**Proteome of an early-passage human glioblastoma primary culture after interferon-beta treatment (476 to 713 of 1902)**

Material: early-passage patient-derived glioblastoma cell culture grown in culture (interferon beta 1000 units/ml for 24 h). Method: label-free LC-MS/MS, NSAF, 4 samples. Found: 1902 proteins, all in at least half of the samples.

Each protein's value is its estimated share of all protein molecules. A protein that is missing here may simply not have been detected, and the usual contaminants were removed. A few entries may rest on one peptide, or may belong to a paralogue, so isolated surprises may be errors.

| rank | gene | name | share (ppm) |
| --- | --- | --- | --- |
| 476 | SQOR | Sulfide:quinone oxidoreductase, mitochondrial | 430 |
| 477 | CD81 | CD81 antigen | 420 |
| 478 | PSME1 | Proteasome activator complex subunit 1 | 420 |
| 479 | GNAS | Guanine nucleotide-binding protein G(s) subunit alpha isoforms XLas | 420 |
| 480 | MYL1 | Myosin light chain 1/3, skeletal muscle isoform | 420 |
| 481 | RAB2A | Ras-related protein Rab-2A | 420 |
| 482 | WFS1 | Wolframin | 420 |
| 483 | CDH11 | Cadherin-11 | 420 |
| 484 | CFL2 | Cofilin-2 | 420 |
| 485 | SEC22B | Vesicle-trafficking protein SEC22b | 420 |
| 486 | RAB10 | Ras-related protein Rab-10 | 420 |
| 487 | MOGS | Mannosyl-oligosaccharide glucosidase | 420 |
| 488 | SLC25A1 | Tricarboxylate transport protein, mitochondrial | 410 |
| 489 | MYADM | Myeloid-associated differentiation marker | 410 |
| 490 | RPL15 | Large ribosomal subunit protein eL15 | 410 |
| 491 | DYSF | Dysferlin | 410 |
| 492 | IKBIP | Inhibitor of nuclear factor kappa-B kinase-interacting protein | 410 |
| 493 | PALM | Paralemmin-1 | 410 |
| 494 | TAPBP | Tapasin | 410 |
| 495 | NPTN | Neuroplastin | 410 |
| 496 | ATP5PB | ATP synthase peripheral stalk subunit b, mitochondrial | 410 |
| 497 | EFHD1 | EF-hand domain-containing protein D1 | 410 |
| 498 | IGFBP7 | Insulin-like growth factor-binding protein 7 | 410 |
| 499 | DYNC1I2 | Cytoplasmic dynein 1 intermediate chain 2 | 410 |
| 500 | RAD23B | UV excision repair protein RAD23 homolog B | 410 |
| 501 | KANK2 | KN motif and ankyrin repeat domain-containing protein 2 | 410 |
| 502 | AK4 | Adenylate kinase 4, mitochondrial | 410 |
| 503 | CLIC1 | Chloride intracellular channel protein 1 | 410 |
| 504 | PDCD6IP | Programmed cell death 6-interacting protein | 410 |
| 505 | RPS17 | Small ribosomal subunit protein eS17 | 410 |
| 506 | ZC3HAV1 | Zinc finger CCCH-type antiviral protein 1 | 410 |
| 507 | PEBP1 | Phosphatidylethanolamine-binding protein 1 | 400 |
| 508 | ALDH1L2 | Mitochondrial 10-formyltetrahydrofolate dehydrogenase | 400 |
| 509 | LSS | Lanosterol synthase | 400 |
| 510 | ECE1 | Endothelin-converting enzyme 1 | 400 |
| 511 | PDLIM2 | PDZ and LIM domain protein 2 | 400 |
| 512 | EIF3F | Eukaryotic translation initiation factor 3 subunit F | 400 |
| 513 | CDH2 | Cadherin-2 | 400 |
| 514 | DSTN | Destrin | 400 |
| 515 | GNAQ | Guanine nucleotide-binding protein G(q) subunit alpha | 400 |
| 516 | FSTL1 | Follistatin-related protein 1 | 400 |
| 517 | RRAS | Ras-related protein R-Ras | 400 |
| 518 | SLC25A24 | Mitochondrial adenyl nucleotide antiporter SLC25A24 | 400 |
| 519 | RPS5 | Small ribosomal subunit protein uS7 | 400 |
| 520 | ALDH1B1 | Aldehyde dehydrogenase X, mitochondrial | 400 |
| 521 | DAG1 | Dystroglycan 1 | 400 |
| 522 | RPL23A | Large ribosomal subunit protein uL23 | 400 |
| 523 | RFTN1 | Raftlin | 400 |
| 524 | LMNB2 | Lamin-B2 | 390 |
| 525 | LAP3 | Cytosol aminopeptidase | 390 |
| 526 | TALDO1 | Transaldolase | 390 |
| 527 | GARS1 | Glycine--tRNA ligase | 390 |
| 528 | GBP1 | Guanylate-binding protein 1 | 390 |
| 529 | CDC42 | Cell division control protein 42 homolog | 390 |
| 530 | ARCN1 | Coatomer subunit delta | 390 |
| 531 | ALDH4A1 | Delta-1-pyrroline-5-carboxylate dehydrogenase, mitochondrial | 390 |
| 532 | GPC1 | Glypican-1 | 380 |
| 533 | ATP6V1A | V-type proton ATPase catalytic subunit A | 380 |
| 534 | CCT5 | T-complex protein 1 subunit epsilon | 380 |
| 535 | OXCT1 | Succinyl-CoA:3-ketoacid coenzyme A transferase 1, mitochondrial | 380 |
| 536 | PSMC4 | 26S proteasome regulatory subunit 6B | 380 |
| 537 | ATP2B1 | Plasma membrane calcium-transporting ATPase 1 | 380 |
| 538 | RTN1 | Reticulon-1 | 380 |
| 539 | QARS1 | Glutamine--tRNA ligase | 380 |
| 540 | PRDX6 | Peroxiredoxin-6 | 380 |
| 541 | ARSB | Arylsulfatase B | 380 |
| 542 | ERO1A | ERO1-like protein alpha | 380 |
| 543 | RPL10 | Large ribosomal subunit protein uL16 | 380 |
| 544 | H2AC4 | Histone H2A type 1-B/E | 380 |
| 545 | FHL1 | Four and a half LIM domains protein 1 | 380 |
| 546 | COL6A2 | Collagen alpha-2(VI) chain | 380 |
| 547 | CAPZA1 | F-actin-capping protein subunit alpha-1 | 380 |
| 548 | RPS4X | Small ribosomal subunit protein eS4, X isoform | 380 |
| 549 | PRDX2 | Peroxiredoxin-2 | 380 |
| 550 | MXRA7 | Matrix-remodeling-associated protein 7 | 380 |
| 551 | SEPTIN11 | Septin-11 | 380 |
| 552 | RAB11B | Ras-related protein Rab-11B | 380 |
| 553 | MYO6 | Unconventional myosin-VI | 380 |
| 554 | GBA1 | Lysosomal acid glucosylceramidase | 380 |
| 555 | GNA13 | Guanine nucleotide-binding protein subunit alpha-13 | 380 |
| 556 | FAM120A | Constitutive coactivator of PPAR-gamma-like protein 1 | 380 |
| 557 | TMED10 | Transmembrane emp24 domain-containing protein 10 | 380 |
| 558 | ACAA1 | 3-ketoacyl-CoA thiolase, peroxisomal | 380 |
| 559 | PSMC3 | 26S proteasome regulatory subunit 6A | 370 |
| 560 | SSR4 | Translocon-associated protein subunit delta | 370 |
| 561 | CAVIN2 | Caveolae-associated protein 2 | 370 |
| 562 | UGP2 | UTP--glucose-1-phosphate uridylyltransferase | 370 |
| 563 | EPHA2 | Ephrin type-A receptor 2 | 370 |
| 564 | MCU | Calcium uniporter protein, mitochondrial | 360 |
| 565 | ISG15 | Ubiquitin-like protein ISG15 | 360 |
| 566 | SFXN3 | Sideroflexin-3 | 360 |
| 567 | ATP5PD | ATP synthase peripheral stalk subunit d, mitochondrial | 360 |
| 568 | ATP2A1 | Sarcoplasmic/endoplasmic reticulum calcium ATPase 1 | 360 |
| 569 | ACAN | Aggrecan core protein | 360 |
| 570 | RCN2 | Reticulocalbin-2 | 360 |
| 571 | CCN2 | CCN family member 2 | 360 |
| 572 | CD59 | CD59 glycoprotein | 360 |
| 573 | RPL13 | Large ribosomal subunit protein eL13 | 360 |
| 574 | SF3B3 | Splicing factor 3B subunit 3 | 360 |
| 575 | DLG1 | Disks large homolog 1 | 360 |
| 576 | CAMK2G | Calcium/calmodulin-dependent protein kinase type II subunit gamma | 360 |
| 577 | LGALS3BP | Galectin-3-binding protein | 360 |
| 578 | S100A10 | Protein S100-A10 | 360 |
| 579 | SDHA | Succinate dehydrogenase [ubiquinone] flavoprotein subunit, mitochondrial | 360 |
| 580 | ACTN2 | Alpha-actinin-2 | 360 |
| 581 | TAP2 | Antigen peptide transporter 2 | 360 |
| 582 | PGRMC1 | Membrane-associated progesterone receptor component 1 | 360 |
| 583 | B2M | Beta-2-microglobulin | 360 |
| 584 | SORBS2 | Sorbin and SH3 domain-containing protein 2 | 360 |
| 585 | PSMD3 | 26S proteasome non-ATPase regulatory subunit 3 | 340 |
| 586 | ADGRE5 | Adhesion G protein-coupled receptor E5 | 340 |
| 587 | TJP1 | Tight junction protein 1 | 340 |
| 588 | GOLGB1 | Golgin subfamily B member 1 | 340 |
| 589 | S100A11 | Protein S100-A11 | 340 |
| 590 | SCP2 | Sterol carrier protein 2 | 340 |
| 591 | APOL2 | Apolipoprotein L2 | 340 |
| 592 | VAPA | Vesicle-associated membrane protein-associated protein A | 340 |
| 593 | RPL8 | Large ribosomal subunit protein uL2 | 340 |
| 594 | G6PD | Glucose-6-phosphate 1-dehydrogenase | 340 |
| 595 | PCBP1 | Poly(rC)-binding protein 1 | 340 |
| 596 | PCK2 | Phosphoenolpyruvate carboxykinase [GTP], mitochondrial | 340 |
| 597 | NUMA1 | Nuclear mitotic apparatus protein 1 | 340 |
| 598 | NCLN | BOS complex subunit NCLN | 340 |
| 599 | PGRMC2 | Membrane-associated progesterone receptor component 2 | 340 |
| 600 | C1QBP | Complement component 1 Q subcomponent-binding protein, mitochondrial | 340 |
| 601 | VARS1 | Valine--tRNA ligase | 340 |
| 602 | SLMAP | Sarcolemmal membrane-associated protein | 340 |
| 603 | PRDX5 | Peroxiredoxin-5, mitochondrial | 340 |
| 604 | EIF3L | Eukaryotic translation initiation factor 3 subunit L | 340 |
| 605 | RAB14 | Ras-related protein Rab-14 | 340 |
| 606 | VCAN | Versican core protein | 340 |
| 607 | RPL27 | Large ribosomal subunit protein eL27 | 340 |
| 608 | IFI16 | Gamma-interferon-inducible protein 16 | 340 |
| 609 | LAMP1 | Lysosome-associated membrane glycoprotein 1 | 340 |
| 610 | LARS1 | Leucine--tRNA ligase, cytoplasmic | 340 |
| 611 | DNAJA1 | DnaJ homolog subfamily A member 1 | 340 |
| 612 | EIF2S3 | Eukaryotic translation initiation factor 2 subunit 3 | 340 |
| 613 | SDC2 | Syndecan-2 | 340 |
| 614 | G3BP1 | Ras GTPase-activating protein-binding protein 1 | 340 |
| 615 | MCFD2 | Multiple coagulation factor deficiency protein 2 | 340 |
| 616 | MAPRE1 | Microtubule-associated protein RP/EB family member 1 | 340 |
| 617 | BGN | Biglycan | 340 |
| 618 | LAMP2 | Lysosome-associated membrane glycoprotein 2 | 340 |
| 619 | RAB1C | Putative Ras-related protein Rab-1C | 340 |
| 620 | ALDOC | Fructose-bisphosphate aldolase C | 340 |
| 621 | PARP14 | Protein mono-ADP-ribosyltransferase PARP14 | 340 |
| 622 | RAP1BL | Ras-related protein Rap-1b-like protein | 320 |
| 623 | HSP90AA5P | Putative heat shock protein HSP 90-alpha A5 | 320 |
| 624 | OAT | Ornithine aminotransferase, mitochondrial | 320 |
| 625 | ATP2B3 | Plasma membrane calcium-transporting ATPase 3 | 320 |
| 626 | RPL17 | Large ribosomal subunit protein uL22 | 320 |
| 627 | TMED2 | Transmembrane emp24 domain-containing protein 2 | 320 |
| 628 | RPL5 | Large ribosomal subunit protein uL18 | 320 |
| 629 | PPP1R18 | Phostensin | 320 |
| 630 | DCTN1 | Dynactin subunit 1 | 320 |
| 631 | GOT2 | Aspartate aminotransferase, mitochondrial | 320 |
| 632 | FSCN1 | Fascin | 320 |
| 633 | AIFM1 | Apoptosis-inducing factor 1, mitochondrial | 320 |
| 634 | RALY | RNA-binding protein Raly | 320 |
| 635 | OAS3 | 2'-5'-oligoadenylate synthase 3 | 320 |
| 636 | PDHB | Pyruvate dehydrogenase E1 component subunit beta, mitochondrial | 320 |
| 637 | SEC23A | Protein transport protein Sec23A | 320 |
| 638 | RDX | Radixin | 320 |
| 639 | SFXN1 | Sideroflexin-1 | 320 |
| 640 | TXNRD1 | Thioredoxin reductase 1, cytoplasmic | 320 |
| 641 | RTRAF | RNA transcription, translation and transport factor protein | 320 |
| 642 | BST1 | ADP-ribosyl cyclase/cyclic ADP-ribose hydrolase 2 | 320 |
| 643 | RPL28 | Large ribosomal subunit protein eL28 | 320 |
| 644 | RAB5C | Ras-related protein Rab-5C | 320 |
| 645 | BST2 | Bone marrow stromal antigen 2 | 320 |
| 646 | RPL18 | Large ribosomal subunit protein eL18 | 320 |
| 647 | PACSIN3 | Protein kinase C and casein kinase substrate in neurons protein 3 | 320 |
| 648 | HNRNPF | Heterogeneous nuclear ribonucleoprotein F | 320 |
| 649 | SOD1 | Superoxide dismutase [Cu-Zn] | 320 |
| 650 | SEPTIN6 | Septin-6 | 320 |
| 651 | ECHS1 | Enoyl-CoA hydratase, mitochondrial | 320 |
| 652 | SLC1A4 | Neutral amino acid transporter A | 320 |
| 653 | RPS13 | Small ribosomal subunit protein uS15 | 320 |
| 654 | DARS1 | Aspartate--tRNA ligase, cytoplasmic | 320 |
| 655 | GAA | Lysosomal alpha-glucosidase | 320 |
| 656 | ARF4 | ADP-ribosylation factor 4 | 320 |
| 657 | DDX21 | Nucleolar RNA helicase 2 | 320 |
| 658 | EIF4G2 | Eukaryotic translation initiation factor 4 gamma 2 | 300 |
| 659 | SELENOM | Selenoprotein M | 300 |
| 660 | RPS19 | Small ribosomal subunit protein eS19 | 300 |
| 661 | CAV2 | Caveolin-2 | 300 |
| 662 | ATP6V1B2 | V-type proton ATPase subunit B, brain isoform | 300 |
| 663 | RPS18 | Small ribosomal subunit protein uS13 | 300 |
| 664 | RPS12 | Small ribosomal subunit protein eS12 | 300 |
| 665 | COPB2 | Coatomer subunit beta' | 300 |
| 666 | CORO1B | Coronin-1B | 300 |
| 667 | CTPS1 | CTP synthase 1 | 300 |
| 668 | CRIP2 | Cysteine-rich protein 2 | 300 |
| 669 | CPT1A | Carnitine O-palmitoyltransferase 1, liver isoform | 300 |
| 670 | HM13 | Signal peptide peptidase | 300 |
| 671 | RPL14 | Large ribosomal subunit protein eL14 | 300 |
| 672 | MRC2 | C-type mannose receptor 2 | 300 |
| 673 | EIF2AK2 | Interferon-induced, double-stranded RNA-activated protein kinase | 300 |
| 674 | THRAP3 | Thyroid hormone receptor-associated protein 3 | 300 |
| 675 | TUBB4A | Tubulin beta-4A chain | 300 |
| 676 | SLC25A6 | ADP/ATP translocase 3 | 300 |
| 677 | RPS6 | Small ribosomal subunit protein eS6 | 300 |
| 678 | ADAR | Double-stranded RNA-specific adenosine deaminase | 300 |
| 679 | BCL2L13 | Bcl-2-like protein 13 | 300 |
| 680 | DNAJB4 | DnaJ homolog subfamily B member 4 | 300 |
| 681 | RPL23 | Large ribosomal subunit protein uL14 | 300 |
| 682 | TPP1 | Tripeptidyl-peptidase 1 | 300 |
| 683 | STRAP | Serine-threonine kinase receptor-associated protein | 300 |
| 684 | UPF1 | Regulator of nonsense transcripts 1 | 300 |
| 685 | VDAC3 | Non-selective voltage-gated ion channel VDAC3 | 300 |
| 686 | KHDRBS1 | KH domain-containing, RNA-binding, signal transduction-associated protein 1 | 300 |
| 687 | HNRNPA0 | Heterogeneous nuclear ribonucleoprotein A0 | 300 |
| 688 | NDUFS1 | NADH-ubiquinone oxidoreductase 75 kDa subunit, mitochondrial | 300 |
| 689 | SNTB1 | Beta-1-syntrophin | 300 |
| 690 | HNRNPCL2 | Heterogeneous nuclear ribonucleoprotein C-like 2 | 300 |
| 691 | TPD52L2 | Tumor protein D54 | 300 |
| 692 | DYNC1LI1 | Cytoplasmic dynein 1 light intermediate chain 1 | 300 |
| 693 | PRCP | Lysosomal Pro-X carboxypeptidase | 300 |
| 694 | SLC25A11 | Mitochondrial 2-oxoglutarate/malate carrier protein | 300 |
| 695 | SNRPA1 | U2 small nuclear ribonucleoprotein A' | 300 |
| 696 | GDI2 | Rab GDP dissociation inhibitor beta | 300 |
| 697 | RPL26L1 | Ribosomal protein uL24-like | 300 |
| 698 | RPL18A | Large ribosomal subunit protein eL20 | 300 |
| 699 | APEX1 | DNA repair nuclease/redox regulator APEX1 | 300 |
| 700 | ATP5PO | ATP synthase peripheral stalk subunit OSCP, mitochondrial | 300 |
| 701 | HEXB | Beta-hexosaminidase subunit beta | 300 |
| 702 | MGLL | Monoglyceride lipase | 300 |
| 703 | RPS8 | Small ribosomal subunit protein eS8 | 300 |
| 704 | HNRNPD | Heterogeneous nuclear ribonucleoprotein D0 | 300 |
| 705 | TMX3 | Protein disulfide-isomerase TMX3 | 300 |
| 706 | SERBP1 | SERPINE1 mRNA-binding protein 1 | 300 |
| 707 | MAP1A | Microtubule-associated protein 1A | 300 |
| 708 | RAN | GTP-binding nuclear protein Ran | 300 |
| 709 | SRPRB | Signal recognition particle receptor subunit beta | 300 |
| 710 | MYDGF | Myeloid-derived growth factor | 300 |
| 711 | PSME2 | Proteasome activator complex subunit 2 | 300 |
| 712 | RBBP4 | Histone-binding protein RBBP4 | 300 |
| 713 | DDRGK1 | DDRGK domain-containing protein 1 | 300 |